**ABI3BP ABI family member 3 binding protein, Equus caballus [A0A3Q2KRV3]**

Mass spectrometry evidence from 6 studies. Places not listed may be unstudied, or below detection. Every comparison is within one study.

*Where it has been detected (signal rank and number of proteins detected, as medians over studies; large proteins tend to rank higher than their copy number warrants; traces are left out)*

- blood serum; rank 20 of 110 (1 study)
- common digital extensor tendon; rank 140 of 3800 (1 study)
- deep digital flexor tendon; rank 150 of 3900 (1 study)
- superficial digital flexor tendon; rank 170 of 4600 (1 study)
- articular cartilage; rank 1200 of 3000 (1 study)
- left atrium; rank 1400 of 3100 (3 studies, 1000 to 2100)
- right atrium; rank 1700 of 3900 (2 studies, 1400 to 1900)
- right ventricle; rank 2100 of 4600 (1 study)
- left ventricle; rank 2300 of 4500 (1 study)